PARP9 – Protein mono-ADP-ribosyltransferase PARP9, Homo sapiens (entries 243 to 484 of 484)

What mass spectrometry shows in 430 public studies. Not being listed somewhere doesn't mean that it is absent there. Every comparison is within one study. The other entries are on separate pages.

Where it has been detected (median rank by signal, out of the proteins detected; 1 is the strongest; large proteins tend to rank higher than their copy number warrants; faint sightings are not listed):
heart left ventricle: no. 4100 of 6800 (2 studies, 3300 to 4800)
peripheral blood leukemia cells: no. 3700 of 5600 (3 studies, 3600 to 3800)
RKO cells: no. 3800 of 5900 (1 study)
peripheral blood AML blasts: no. 3700 of 5500 (1 study)
SKOV3-IP1 cells: no. 4000 of 6300 (1 study)
hTERT RPE-1 cells: no. 4400 of 7800 (2 studies, 3500 to 5300)
SK-MEL-2 cells: no. 4000 of 6600 (1 study)
kidney cortex: no. 4000 of 6200 (1 study)
glioma stem cells: no. 4600 of 8500 (2 studies, 4100 to 5200)
LNCaP AI cells: no. 4100 of 6700 (1 study)
T47D cells: no. 4000 of 6200 (2 studies, 3800 to 4100)
NALM-6 cells: no. 4600 of 8100 (1 study)
HEL cells: no. 3800 of 5500 (1 study)
osteosarcoma cells: no. 4300 of 7100 (1 study)
HEL92.1.7 cells: no. 3900 of 5800 (1 study)
HCCLM3 cells: no. 3900 of 5800 (1 study)
Ramos cells: no. 4300 of 6800 (1 study)
DLD-1 cells: no. 4200 of 6600 (5 studies, 1500 to 5200)
SEM cells: no. 4700 of 8100 (1 study)
vertebra: no. 3900 of 5700 (1 study)
bone marrow mesenchymal stromal cells: no. 4000 of 5800 (1 study)
HT-1080 cells: no. 4800 of 8500 (2 studies, 4600 to 5000)
HEK293 cells: no. 5200 of 9800 (2 studies)
HCT116 cells: no. 4600 of 7800 (4 studies, 4300 to 5900)
SK-N-BE(2) cells: no. 4600 of 7600 (1 study)
leukemic stem/progenitor cells: no. 4700 of 7800 (1 study)
medulloblastoma: no. 4500 of 7200 (1 study)
GP2d cells: no. 4200 of 6200 (1 study)
cancer cell lines: no. 4300 of 6600 (1 study)
NB1 cells: no. 4900 of 8300 (2 studies, 3300 to 6400)
K029A cells: no. 4400 of 6600 (1 study)
Ewing sarcoma cells: no. 4600 of 7300 (1 study)
A549-hACE2 cells: no. 4500 of 6700 (1 study)
H441 cells: no. 4900 of 7700 (2 studies, 4800 to 5000)
foreskin fibroblasts: no. 4700 of 7200 (1 study)
A549-hACE2 cells (Homo sapiens with Severe acute respiratory syndrome coronavirus 2): no. 4600 of 6700 (1 study)
A375 cells: no. 5200 of 8600 (2 studies, 4700 to 5600)
MDA-MB-231 cells: no. 5100 of 8200 (2 studies, 4500 to 5600)
articular chondrocytes: no. 4800 of 7200 (1 study)
BT-474 cells: no. 4900 of 7700 (2 studies, 3600 to 6200)
HEK293T cells: no. 4800 of 7300 (1 study)
KM12 cells: no. 4700 of 6700 (1 study)
liver endothelial cells: no. 5200 of 8400 (1 study)
kidney endothelial cells: no. 5300 of 8500 (1 study)
induced pluripotent stem cells: no. 5700 of 9600 (2 studies, 4800 to 6600)
SW620 cells: no. 4900 of 7200 (1 study)
gastric cancer cell lines: no. 5100 of 7500 (1 study)
U937 cells: no. 5100 of 7300 (1 study)
colon organoids: no. 5100 of 7400 (1 study)
aortic endothelial cells: no. 5600 of 8600 (1 study)
lung endothelial cells: no. 5600 of 8500 (1 study)
HAP1 cells: no. 5800 of 9000 (2 studies)
LPS141 cells: no. 5600 of 8200 (1 study)
NCI-H1975 cells: no. 5500 of 7900 (1 study)
cardiac endothelial cells: no. 5700 of 8400 (1 study)
D283 Med cells: no. 6100 of 9600 (1 study)
PANC-1 cells: no. 5800 of 8600 (1 study)
K562 cells: no. 5600 of 8100 (1 study)
endothelial colony forming cells: no. 5800 of 8300 (1 study)
PSN1 cells: no. 6000 of 8900 (1 study)

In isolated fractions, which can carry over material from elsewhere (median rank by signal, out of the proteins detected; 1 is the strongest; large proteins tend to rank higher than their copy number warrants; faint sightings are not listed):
DOK cells, migrasomes: no. 140 of 2300 (1 study)
MDA-MB-231 cells, mitochondria: no. 500 of 2100 (1 study)
T47D cells, mitochondria: no. 620 of 2100 (1 study)
metastatic melanoma tissue, extracellular vesicles: no. 1800 of 6000 (1 study)

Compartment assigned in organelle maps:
nucleus: U2OS cells, SGBS adipocytes

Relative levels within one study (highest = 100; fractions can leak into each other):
upper aerodigestive tract cancer cell lines 100, biliary tract cancer cell lines 58, pancreas cancer cell lines 54, breast cancer cell lines 52, down to endometrium cancer cell lines 20
HBMEC/ciB cells crude membranes 100, HBMEC/ciB cells plasma membrane 73, hCMEC/D3 cells plasma membrane 23, hCMEC/D3 cells crude membranes 13
HCC70 cells 100, BT-549 cells 52, HCC1187 cells 50, HCC1937 cells 50, down to SK-BR-3 cells 20
hepatocytes 100, Kupffer cells 47, liver sinusoidal endothelial cells 7, hepatic stellate cells 3
SET-2 cells 100, OCI-AML2 cells 28, KG-1a cells 27, HEL92.1.7 cells 18, down to EOL-1 cells 3
SK-MEL-3 cells 100, SH-4 cells 91, A375 cells 33, RPMI-7951 cells 31, down to G-361 cells 16
TALL-104 cells 100, COG-LL-394h cells 75, COG-LL-356h cells 75, KOPN-8 cells 67, down to A3 cells 27
SU.86.86 cells 100, TT cells 77, KYSE-270 cells 63, COR-L24 cells 3
HUVEC 100, iPSC-derived endothelial cells 8, induced pluripotent stem cells 5
A431 cells 100, SK-MEL-2 cells 44, Jurkat cells 31, MCF7 cells 24, down to SK-MEL-147 cells 10
Panc 10.05 cells 100, SW1990 cells 52, HPAC cells 15, PANC-1 cells 13, down to AsPC-1 cells 3
GAMG cells 100, LNCaP cells 58, U2OS cells 57, Jurkat cells 45, down to HepG2 cells 4
NIH:OVCAR-3 cells 100, KURAMOCHI cells 49, A2780 cells 46, CaOV3 cells 31, down to JHOC-5 cells 19

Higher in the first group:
human 1BR3-hTERT immortalized fibroblasts; 6 Gy irradiation (48 h) vs untreated, in PBRM1 knockout cells: 1.5-fold (n=2)
human A549 cells; PR8 wild-type influenza A virus infection vs mock: 2.3-fold (n=6)
human A549 cells; NS1 G184R vs NS1 G184 virus (F103/M106 background): 2.3-fold (n=6)
human A549 cells with doxycycline-induced expression of a V5-tagged protein; interferon alpha (500 U/mL, 16 h) vs untreated, in eGFP-expressing cells: quantified only in eGFP IFN (n=3)
human A549 lung adenocarcinoma cells; bleomycin (60 ug/mL, 72 h) vs DMSO control: 1.7-fold (n=5)
human A549 lung adenocarcinoma cells; dexamethasone (1 µM, 48 h) vs untreated: 1.6-fold (n=4)
human A549 cells; influenza A virus infection (18 h) vs mock: 2.3-fold (n=3)
human A549 lung epithelial cells carrying an ISG15-promoter Renilla reporter (AIR cells); wild-type IFN-beta 1x vs mock: 4.9-fold (n=3)
human A549 lung epithelial cells carrying an ISG15-promoter Renilla reporter (AIR cells); wild-type IFN-beta 10x vs mock: 9-fold (n=3)
human A549 lung epithelial cells carrying an ISG15-promoter Renilla reporter (AIR cells); IFN-beta deltaS13 1x vs mock: 8.5-fold (n=3)
human A549 lung epithelial cells carrying an ISG15-promoter Renilla reporter (AIR cells); IFN-beta deltaS13 10x vs mock: 9.1-fold (n=3)
human A549 lung epithelial cells carrying an ISG15-promoter Renilla reporter (AIR cells); IFN-beta deltaS13 vs wild-type IFN-beta, both at 1x dose: 1.7-fold (n=3)
human stem cell-derived lung alveolar type II epithelial cells; nsp15 H235A EndoU mutant vs wild-type SARS-CoV-2 (72 h): 1.7-fold (n=3)
human stem cell-derived lung alveolar type II epithelial cells; nsp15 K290A EndoU mutant vs wild-type SARS-CoV-2 (72 h): 1.7-fold (n=3)
human acute myeloid leukaemia cells; TGS1 knockdown vs control shRNA: 1.9-fold (n=3)
primary B cells isolated from human peripheral blood and cultured; EBV infection (2 days) vs uninfected: 1.4-fold (n=3)
primary B cells isolated from human peripheral blood and cultured; EBV infection (4 days) vs uninfected: 2-fold (n=3)
primary B cells isolated from human peripheral blood and cultured; EBV infection (7 days) vs uninfected: 2.1-fold (n=3)
primary B cells isolated from human peripheral blood and cultured; EBV infection (14 days) vs uninfected: 1.9-fold (n=3)
primary B cells isolated from human peripheral blood and cultured; EBV infection (28 days) vs uninfected: 1.5-fold (n=3)
purified blood neutrophil granulocytes from humans; chronic granulomatous disease vs healthy: 2.7-fold (n=5)
human blood outgrowth endothelial cells grown in culture; interferon gamma vs untreated: 5.8-fold (n=3)
cultured human brain endothelial cells; interferon gamma vs untreated: 7-fold (n=3)
surgically resected breast tissue from patients with triple-negative breast cancer; triple-negative breast tumor vs matched adjacent non-tumor tissue: 1.7-fold (n=9)
human BT-12 atypical teratoid/rhabdoid tumor cells; KIF3A knockdown vs control siRNA: 2.4-fold (n=4)
human Caco-2 cells; TNFa-mix vs untreated: 2.8-fold (n=6)
human Caco-2 cells; SARS-CoV-2 infection (24 h) vs mock: 1.4-fold (n=3)
human Calu-3 cells; SARS-CoV-2 infection (24 h) vs mock: 1.3-fold (n=3)
human Calu-3 lung adenocarcinoma cells; ancestral SARS-CoV-2 (3 days) vs UV-inactivated ancestral virus: 2.3-fold (n=3)
human Calu-3 lung adenocarcinoma cells; ancestral SARS-CoV-2 (3 days) vs not infected: 2.3-fold (n=3)
human Calu-3 lung adenocarcinoma cells; alpha variant SARS-CoV-2 (3 days) vs not infected: 2.2-fold (n=3)
human Calu-3 lung adenocarcinoma cells; ancestral SARS-CoV-2 (7 days) vs UV-inactivated ancestral virus: 2.4-fold (n=3); this study has 2 more such comparisons
primary human CD4 T cells; 100 U interferon-beta vs vehicle at time point 7: 1.7-fold (n=4)
primary human CD4 T cells; 1000 U interferon-beta vs vehicle at time point 7: 1.6-fold (n=4)
human CHLA-10 Ewing sarcoma cells with doxycycline-inducible EWSR1-FLI1 shRNA; doxycycline-induced EWSR1-FLI1 knockdown vs untreated: 2.1-fold (n=3)
primary chronic lymphocytic leukemia B cells from peripheral blood of patients, cultured ex vivo; 48 h after BCR stimulation vs before stimulation: 2.1-fold (n=6)
primary chronic lymphocytic leukemia B cells from peripheral blood of patients, cultured ex vivo; 96 h after BCR stimulation vs before stimulation: 2.4-fold (n=6)
colon mucosa from surgical resections of humans; inflamed Crohn's disease vs non-IBD control: 1.7-fold (n=8)
colorectal cancer patient-derived organoid cells expanded in culture; interferon gamma (600 ng/ml, 48 h) vs DMSO vehicle control: 6.9-fold (n=3)
primary human coronary artery endothelial cells cultured for 7 days; 1% O2 vs 20% O2 for 7 days: 2-fold (n=5)
cultured human cells; FBL knockdown vs scrambled control, 96 h: 1.4-fold (n=3)
human Daoy medulloblastoma cells; LIN28B siRNA vs non-targeting control siRNA: 1.6-fold (n=3)
embryoid bodies differentiated from human HS980 embryonic stem cells vs human HS980 embryonic stem cells; embryoid body differentiation vs undifferentiated stem cells: 1.3-fold (n=3)
pan-cytokeratin-positive keratinocytes laser-microdissected from FFPE skin biopsies of people; DRESS vs healthy skin: 2.7-fold (n=5)
pan-cytokeratin-positive keratinocytes laser-microdissected from FFPE skin biopsies of people; toxic epidermal necrolysis vs healthy skin: 3.3-fold (n=5)
human fibroblast cells; Sendai virus (8 h) vs uninfected: 1.4-fold (n=2)
human gingival fibroblasts cultured in vitro; HSV-1 infection 48 h vs 0 h: 1.5-fold (n=3)
human gingival fibroblasts cultured in vitro; HSV-1 infection 72 h vs 0 h: 1.7-fold (n=3)
human GSC456 glioblastoma stem cells; YRDC knockdown vs control knockdown, both in high threonine medium: 1.4-fold (n=4)
human HaCaT keratinocyte cell pellets; IL-1β vs vehicle control: 2.5-fold (n=5)
human HAP1 wild-type cells; IFNγ vs untreated: 2.8-fold (n=3)
human HAP1 TAP2 knockout cells; IFNγ vs untreated, in TAP2 knockout cells: 2-fold (n=3)
human HFF-1 foreskin fibroblasts; HCMV infection (48 h) vs mock, in wild-type cells: 6.4-fold (n=4)
human HFF-1 foreskin fibroblasts; HCMV infection (72 h) vs mock, in wild-type cells: 3-fold (n=4)
human HFF-1 foreskin fibroblasts; HCMV infection (48 h) vs mock, in ZAP knockout cells: 5.5-fold (n=4)
human HFF-1 foreskin fibroblasts; HCMV infection (72 h) vs mock, in ZAP knockout cells: 8.3-fold (n=4)
human HT29 colorectal cancer cells; PHD2 and GSTP1 double knockout vs control: 1.5-fold (n=3)
human HT-29 colorectal adenocarcinoma cells; 25 µM mitragynine (24 h) vs DMSO vehicle: 2.1-fold (n=5)
human HT-29 colorectal adenocarcinoma cells; 50 µM mitragynine (24 h) vs DMSO vehicle: 2.4-fold (n=5)
cultured human umbilical vein endothelial cells; interferon gamma vs untreated: 5.9-fold (n=3)
proliferative early-passage human IMR90 lung fibroblasts; serum starvation (0.01% FBS, 1 day) vs complete medium: 1.6-fold (n=3)
human induced pluripotent stem cells 201B7 vs human dermal fibroblasts HDF1388 in culture; iPSC 201B7 vs parental dermal fibroblasts: 2.4-fold (n=3)
human induced pluripotent stem cells differentiated into keratinocytes in culture; passage 0 vs day 17 of differentiation: 2.3-fold (n=5)
macrophages differentiated from human induced pluripotent stem cells; IFNγ plus LPS (48 h) vs untreated: 2.9-fold (n=3)
macrophages differentiated from human induced pluripotent stem cells; IFNγ plus LPS vs IL-4 (48 h): 2.3-fold (n=3)
human Ff-I01 iPSCs differentiated into hepatocyte-like cells in 2D culture; day 13 of differentiation vs day 0 iPSCs: 1.7-fold (n=3)
human Ff-I01 iPSCs differentiated into hepatocyte-like cells in 2D culture; day 17 of differentiation vs day 0 iPSCs: 5.3-fold (n=2)
human Ff-I01 iPSCs differentiated into hepatocyte-like cells in 2D culture; day 21 of differentiation vs day 0 iPSCs: 11-fold (n=3)
human JeKo-1 mantle cell lymphoma cells with CRISPR activation; CTL019 CAR-T cells (3 days) vs no CAR-T cells, non-targeting control: 2.4-fold (n=3)
immortalized human KM155C25 skeletal muscle satellite cells; differentiation day 2 (48 h) vs proliferating myoblasts (day -1): 1.7-fold (n=3)
immortalized human KM155C25 skeletal muscle satellite cells; differentiation day 3 (72 h) vs proliferating myoblasts (day -1): 2.6-fold (n=3)
immortalized human KM155C25 skeletal muscle satellite cells; differentiation day 4 (96 h) vs proliferating myoblasts (day -1): 3.5-fold (n=3)
formalin-fixed paraffin-embedded liver tissue from patients with hepatocellular carcinoma; lymphocyte-rich hepatocellular carcinoma vs adjacent normal tissue: 3.2-fold (n=13)
cultured human liver endothelial cells; interferon gamma vs untreated: 2.8-fold (n=3)
cultured human lung endothelial cells; interferon gamma vs untreated: 4.5-fold (n=3)
human LX2 hepatic stellate cells; 25% cell-free amniotic fluid vs none, both with TGFb: 1.6-fold (n=3)
monocyte-derived myeloid cells from healthy human blood donors vs monocytes from healthy human blood donors; M1 macrophages vs monocytes: 1.9-fold (n=3)
human MCF-7 breast cancer cells FACS-sorted from 3D spheroids; co-culture with neural progenitor cells vs spheroids alone: 1.6-fold (n=4)
human MCF7 breast cancer cells; CDS2 knockout vs control sgRNA: 1.7-fold (n=4)
human MDA-MB-231 breast cancer cells; palbociclib (7 days) vs DMSO, in serum-containing medium: 1.5-fold (n=2)
human MDA-MB-231 breast cancer cells; palbociclib (7 days) vs DMSO, serum-free medium for the last 24 h: 1.4-fold (n=3)
primary human nasal epithelial cells differentiated at air-liquid interface; SARS-CoV-2 infection (72 h) vs mock infection: 1.6-fold (n=6)
human NCI-H1944 lung adenocarcinoma cells; IFN-γ (24 h) vs no IFN-γ, both with negative control siRNA: 1.3-fold (n=3)
human NCI-H1944 lung adenocarcinoma cells; IFN-γ (24 h) vs no IFN-γ, both with PTP4A1 siRNA: 1.4-fold (n=3)
human OCI-Ly18 diffuse large B cell lymphoma cells; DOT1L inhibitor plus EZH2 inhibitor vs DMSO: 3.1-fold (n=4)
human epithelial ovarian cancer cells; re-adherent cells vs spheroids: 1.4-fold (n=3)
human pancreatic ductal adenocarcinoma cells; sotorasib (3 days) vs DMSO: 1.9-fold (n=3)
human pancreatic ductal adenocarcinoma cells; sotorasib (5 days) vs DMSO: 1.8-fold (n=3)
human PaTu-8902 pancreatic cancer cells; 500 nM brequinar (7 days) vs DMSO: 2.7-fold (n=3)
human PaTu-8902 pancreatic cancer cells; 5 uM brequinar (7 days) vs DMSO: 1.8-fold (n=3)
human PC3 prostate cancer cells vs human RWPE-1 benign prostate epithelial cells; PC3 prostate cancer cells vs benign RWPE-1 cells, both in MEM: 2.7-fold (n=3)
human ReNcell neural stem cells differentiated into neurons; day 3 vs day 0 of neuronal induction, 2D culture: 1.5-fold (n=2)
human ReNcell neural stem cells differentiated into neurons; day 8 vs day 0 of neuronal induction, 2D culture: 1.6-fold (n=2)
human ReNcell neural stem cells differentiated into neurons; day 18 vs day 0 of neuronal induction, 2D culture: 1.6-fold (n=2)
human RPE1 cells arrested in G1 with palbociclib; palbociclib alone (enlarged) vs palbociclib plus Torin1 for 6 days: 1.5-fold (n=3)
in vitro differentiated human SGBS adipocytes; rosiglitazone vs DMSO (8 days): 1.9-fold (n=3)
in vitro differentiated human SGBS adipocytes; 10 µM TCBPA vs DMSO (8 days): 1.7-fold (n=4)
human SH-SY5Y neuroblastoma cells; differentiation for 10 days vs undifferentiated, wild type: 3.7-fold (n=3)
human SKOV3-IP1 ovarian cancer cells; 500 nM decitabine vs untreated: 2.2-fold (n=3)
human SNU-C5 colorectal cancer cells; IFNγ priming vs no priming, both infected with EPEC-0 for 2 h: 5-fold (n=2)
human SNU-C5 colorectal cancer cells; IFNγ priming vs no priming, both infected with EPEC-1 for 2 h: 5-fold (n=2)
human SW620 colorectal adenocarcinoma cells; Pladienolide B (1.5 nM, 48 h) vs untreated: 1.3-fold (n=3)
human THP-1 monocytic cells; interferon alpha (10 ng/mL, 16 h) vs untreated: 2-fold (n=3)
PMA-differentiated human THP-1 cells expressing dCas9-KRAB (CRISPRi); LPS (100 ng/ml, 8 h) vs unstimulated: 3.1-fold (n=6)
human THP-1 monocytic cells; 40 nM bis-HTE-dd-cGAMP for 18 h vs untreated: 7.2-fold (n=4)
PMA-differentiated human THP-1 macrophages; LPS + IFNγ (48 h) vs PBS control: 7.3-fold (n=4)
PMA-differentiated human THP-1 macrophages; M1-like polarization (IFN-gamma + LPS) vs M0 macrophages: 4.1-fold (n=3)
human TOV-112D ovarian cancer cells treated with transfection reagent; tRNALeu(TAA) transfection vs no tRNA, both with 100 nM camptothecin: 4.2-fold (n=3)
trophoblast organoids derived from human trophoblast stem cells; BAP1 overexpression vs control: quantified only in Organoid BAP1-OE (n=3)
human U1 promonocytic cells latently infected with HIV-1; prostratin vs untreated: 1.6-fold (n=3)
human U1 promonocytic cells latently infected with HIV-1; DON vs untreated: 1.3-fold (n=3)
chromatin fraction of human U2OS HPF1 knockout cells; HPF1 wild type vs HPF1 E284A re-expression, both HPF1 knockout with 20 min H2O2: 2.2-fold (n=4)
human U-2 OS osteosarcoma cells; IFN-γ (24 h) vs untreated control at 24 h: 21-fold (n=3)
human U937 promonocytic cells; DON vs untreated: 1.3-fold (n=3)
human U937 promonocytic cells; DON plus prostratin vs untreated: 1.6-fold (n=3)
human WI-38 fibroblast cells; aging vs control: 2.5-fold

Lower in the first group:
CT5-3hTERT cancer-associated fibroblast spheroids; everolimus vs DMSO: 2-fold (n=3)
CT5-3hTERT cancer-associated fibroblast spheroids; omipalisib vs DMSO: 1.9-fold (n=3)
embryoid bodies differentiated from human hi12 iPSCs vs human hi12 induced pluripotent stem cells; embryoid bodies vs iPSCs: 1.8-fold (n=3)
patient-derived GNS166 glioma stem cells cultured as adherent neural stem cell cultures; 5 µM FRB56 vs untreated: 1.6-fold (n=4)
human HT-1080 cells; NCGC-6782 (1 µM, 24 h) vs DMSO: 2.2-fold (n=4)
human HT-1080 cells; PSTK knockout vs wild type, both treated with BSO: quantified only in wild type + BSO (n=5)
proliferative early-passage human IMR90 lung fibroblasts; DMAG-17 (3 days) vs untreated: 1.6-fold (n=3)
human Ff-I01 iPSCs differentiated into hepatocyte-like cells in 2D culture; day 7 of differentiation vs day 0 iPSCs: 1.7-fold (n=3)
human K029A melanoma cells; chronic BRAF-inhibitor resistant vs parental, both DMSO-treated: 1.5-fold (n=3)
liver tissue of hepatocellular carcinoma patients; hepatocellular carcinoma tumor vs matched adjacent non-tumor tissue: 2.2-fold (n=8)
human MCF7 breast cancer cells; long-term estrogen-deprived (LTED) vs parental, both serum-starved and unstimulated: quantified only in parental 0 min (n=3)
human MCF7 breast cancer cells; long-term estrogen-deprived (LTED) cells in their own estrogen-free medium vs parental cells in normal medium: quantified only in parental (n=3)
human MDA-MB-231 breast cancer cells; WEHI-092 (10 µM, 24 h) vs DMSO: 1.5-fold (n=5)
human MDA-MB-231 breast cancer cells; WEHI-092 (24 h) vs DMSO: 1.5-fold (n=5)
primary human monocyte-derived macrophages differentiated in vitro from blood CD14+ monocytes; M2a (M-CSF, then IL-4 and IL-13) vs M1 (GM-CSF, then LPS and IFN-γ): 9.3-fold (n=4)
primary human monocyte-derived macrophages differentiated in vitro from blood CD14+ monocytes; M2c (M-CSF, then IL-10) vs M1 (GM-CSF, then LPS and IFN-γ): 2.3-fold (n=4)
human OE33 oesophageal adenocarcinoma cells; radioresistant OE33R vs parental radiosensitive OE33P: 1.7-fold (n=4)
human RWPE-1 benign prostate epithelial cells; KSFM vs MEM culture medium in RWPE-1 cells: 1.7-fold (n=3)
human SUM159 breast cancer cells; MZ1-resistant vs parental: 6-fold (n=4)
human U251 glioblastoma cells; 10 µM ALGERNON (72 h) vs untreated: 2-fold (n=3)
chromatin fraction of human U2OS ARH3 knockout cells; olaparib vs DMSO, both ARH3 knockout with 90 min H2O2: 2.6-fold (n=4)
human UM-Chor1 chordoma cells expressing Cas9; TBXT-inhibiting DARPin D4 vs control DARPin E3_5, both with non-targeting sgRNA: 2.9-fold (n=3)
human UM-Chor1 chordoma cells expressing Cas9; TBXT-inhibiting DARPin D4 vs control DARPin E3_5, both with IGFBP3 knockout: 2.2-fold (n=3)

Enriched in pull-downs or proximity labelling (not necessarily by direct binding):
immunoprecipitates from human HCT116 colon carcinoma cells; anti-p62 immunoprecipitation vs IgG control, trisomy 13 cells with bafilomycin A1: quantified only in 13/3 p62 BafA1 (n=4)
nucleic acid affinity pull-downs from lysates of human THP-1 cells; poly(I:C) vs poly(C): 2.7-fold (n=4)
pull-downs from nuclear and chromatin lysates of human THP-1 cells; CDK11 pull-down vs rabbit IgG, DMSO-treated cells: quantified only in CDK11 DMSO (n=3)
pull-downs from nuclear and chromatin lysates of human THP-1 cells; CDK11 pull-down vs rabbit IgG, OTS964-treated cells: quantified only in CDK11 OTS964 (n=3)
Ni-NTA pull-downs of RNF4-TULIP2 constructs from human U2OS cells; RNF4-TULIP2 pull-down vs RNF4-TULIP2-ΔGG pull-down: 20-fold (n=2)
anti-GFP nanobody pull-downs from nuclear extracts of human U2OS cells; YFP-PML pull-down vs wild-type control pull-down, both untreated: 4.2-fold (n=4)
anti-GFP nanobody pull-downs from nuclear extracts of human U2OS cells; YFP-PML pull-down vs wild-type control pull-down, both treated with 1 uM arsenic for 2 h: 4-fold (n=4)
streptavidin pull-downs of APEX-biotinylated proteins from tetracycline-induced human U2OS cells under sodium arsenate stress; G3BP1-APEX vs NES-APEX pull-down, both with DMSO and arsenate stress: 2.2-fold (n=3)
streptavidin pull-downs of APEX-biotinylated proteins from tetracycline-induced human U2OS cells under sodium arsenate stress; G3BP1-APEX vs NES-APEX pull-down, both with QUMA-1 and arsenate stress: 3.3-fold (n=4)
streptavidin pull-downs of biotinylated proteins from human U87-MG cells expressing doxycycline-induced MX2 constructs with TurboID; MX2-TurboID fusion vs TurboID released from MX2 (T2A control), no interferon: 3-fold (n=4)
streptavidin pull-downs of biotinylated proteins from human U87-MG cells expressing doxycycline-induced MX2 constructs with TurboID; MX2-TurboID fusion vs TurboID released from MX2 (T2A control), both infected with HSV-1: 2.9-fold (n=4)

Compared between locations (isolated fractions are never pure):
archival FFPE triple-negative breast cancer tissue, laser-microdissected cellular neighborhoods; immune-enriched vs tumor-enriched cellular neighborhood: 1.7-fold lower (n=4)
Homo sapiens CD4+ T cells; membrane/organelle fraction vs cytosol, resting cells: 1.5-fold lower (n=3)
Homo sapiens plasma membrane; HBMEC/ciB vs hCMEC/D3 plasma membrane: 3.3-fold higher (n=3)
Homo sapiens; hepatic stellate cells vs hepatocytes: 18-fold lower (n=3)
Homo sapiens; HUVECs vs iPSCs: 16-fold higher (n=3)
Homo sapiens; KURAMOCHI vs NIHOVCAR3 cells: 2-fold lower (n=6)
Homo sapiens; liver sinusoidal endothelial cells vs hepatocytes: 15-fold lower (n=3)
Homo sapiens; fibroblast-like synoviocytes vs mesenchymal stromal cells: 2.9-fold higher (n=5)

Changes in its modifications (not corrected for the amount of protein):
K75 GlyGly(K) remnant of ubiquitin and ISG15 conjugation (Q8IXQ6): lipid droplets isolated from oleic acid-treated, Mycobacterium tuberculosis-infected human THP-1 macrophages; ISG15 knockdown vs control: quantified only in Control (n=3)
S849 phosphorylation (Q8IXQ6): washed blood platelets from healthy adult volunteers; CRP-XL (10 µg/ml, 5 min) vs resting: 1.4-fold higher (n=5)
S851 phosphorylation (Q8IXQ6): human HaCaT cells; 10% serum (10 min) vs untreated: 1.9-fold higher (n=4)
S851 phosphorylation (Q8IXQ6): human RPE-1 retinal pigment epithelial cells; DYRK1A(WT)-SFB overexpression vs parental: 3.6-fold higher (n=4)
S851 phosphorylation (Q8IXQ6): human RPE-1 retinal pigment epithelial cells; kinase-dead DYRK1A(K188R)-SFB vs wild-type DYRK1A-SFB overexpression: 2.8-fold lower (n=4)
S851 phosphorylation (Q8IXQ6): human SW837 colorectal cancer cells; MRTX1257 (72 h) vs DMSO: 1.4-fold lower (n=4)